CKAP4 (Cytoskeleton associated protein 4) in Bos taurus

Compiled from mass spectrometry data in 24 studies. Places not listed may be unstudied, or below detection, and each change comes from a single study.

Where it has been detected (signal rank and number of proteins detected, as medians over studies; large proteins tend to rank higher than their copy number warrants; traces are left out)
• testis	rank 19 of 4400 (1 study)
• MDBK cells (Bos taurus with Caprine alphaherpesvirus 1)	rank 52 of 3100 (1 study)
• cumulus cells	rank 43 of 2100 (1 study)
• MDBK cells	rank 64 of 3100 (1 study)
• granulosa cells	rank 82 of 4100 (1 study)
• corpus luteum	rank 69 of 1700 (1 study)
• myoblasts	rank 140 of 4800 (1 study)
• endometrial epithelial cells	rank 93 of 1700 (1 study)
• rumen epithelium	rank 190 of 3000 (1 study)
• oocytes	rank 110 of 560 (1 study)
• arcuate nucleus	rank 420 of 4300 (1 study)
• blastocyst	rank 410 of 2200 (2 studies, 240 to 590)
• peripheral blood lymphocytes	rank 400 of 1900 (1 study)
• anterior pituitary	rank 670 of 3800 (1 study)
• embryo	rank 610 of 1700 (1 study)
• 4-6 cell embryo	rank 610 of 1600 (1 study)
• kidney	rank 1200 of 5200 (1 study)
• 8-12 cell embryo	rank 700 of 1600 (1 study)
• submandibular gland	rank 1100 of 3100 (1 study)
• milk somatic cells	rank 910 of 1500 (1 study)

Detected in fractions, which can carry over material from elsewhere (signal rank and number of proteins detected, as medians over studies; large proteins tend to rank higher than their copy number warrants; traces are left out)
• articular cartilage, culture medium	rank 70 of 470 (1 study)
• bone, guanidine HCl extract	rank 140 of 620 (1 study)
• rod outer segments, membranes	rank 350 of 2900 (1 study)
• endometrium, decellularized extracellular matrix	rank 300 of 1900 (1 study)
• heart, mitochondria	rank 510 of 3500 (1 study)
• oviduct, decellularized extracellular matrix	rank 470 of 2500 (1 study)
• ovarian cortex, decellularized extracellular matrix	rank 530 of 1900 (1 study)
• ovarian medulla, decellularized extracellular matrix	rank 620 of 2200 (1 study)

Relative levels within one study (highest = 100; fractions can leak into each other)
• blastocyst 100, 4-6 cell embryo 32, 8-12 cell embryo 27

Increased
• mechanical injury vs uninjured — culture medium of knee articular cartilage explants from 1-2-week-old calves — 2.6-fold (n=3)
• injury plus cytokines vs untreated — culture medium of knee articular cartilage explants from 1-2-week-old calves — 2.8-fold (n=3)

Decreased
• estrous cycle day 8-12 vs day 5-7 — corpus luteum of German Fleckvieh dairy cows — 4.4-fold (n=8)

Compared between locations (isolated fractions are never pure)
• outer cortex region 1 vs outer cortex region 2 — insoluble fraction of lens cortex fiber cells from bovine lenses — 12-fold higher (n=4)